## GGT3P (Putative glutathione hydrolase 3 proenzyme) in Homo sapiens

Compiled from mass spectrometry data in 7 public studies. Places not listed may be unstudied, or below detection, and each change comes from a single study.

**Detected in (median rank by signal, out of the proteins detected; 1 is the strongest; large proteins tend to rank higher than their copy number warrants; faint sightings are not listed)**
- semen; rank 100 of 720 (1 study)
- seminal plasma; rank 480 of 780 (1 study)
- Caki-1 cells; rank 980 of 2200 (1 study)
- spleen; rank 2000 of 3200 (1 study)
- midbrain organoids; rank 4300 of 6300 (1 study)

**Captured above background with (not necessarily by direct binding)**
- streptavidin pull-downs of newly synthesized extracellular matrix proteins from human NCI-H358 lung carcinoma cells grown in decellularized rat lung scaffolds | Ac4GalNAz-labelled pull-down vs vehicle (DMSO) pull-down | quantified only in scaffold Ac4GalNAz (n=3)
- streptavidin pull-downs of newly synthesized extracellular matrix proteins from human NCI-H358 lung carcinoma cell tumoroids | Ac4GalNAz-labelled pull-down vs vehicle (DMSO) pull-down | quantified only in tumoroid Ac4GalNAz (n=4)
- streptavidin pull-downs from patient-derived glioblastoma culture U3017MG | surface-biotinylated capture vs control capture, hypoxia | quantified only in Surface hypoxia (n=3)
- streptavidin pull-downs from patient-derived glioblastoma culture U3017MG | endocytosed biotinylated capture vs control capture, hypoxia | quantified only in Endocytosed hypoxia (n=3)
- streptavidin pull-downs from human U87MG glioma cells | surface-biotinylated capture vs control capture, normoxia | quantified only in Surface normoxia (n=3)
- streptavidin pull-downs from human U87MG glioma cells | surface-biotinylated capture vs control capture, hypoxia | quantified only in Surface hypoxia (n=3)
- streptavidin pull-downs from human U87MG glioma cells | endocytosed biotinylated capture vs control capture, normoxia | quantified only in Endocytosed normoxia (n=3)
- streptavidin pull-downs from human U87MG glioma cells | endocytosed biotinylated capture vs control capture, hypoxia | quantified only in Endocytosed hypoxia (n=3)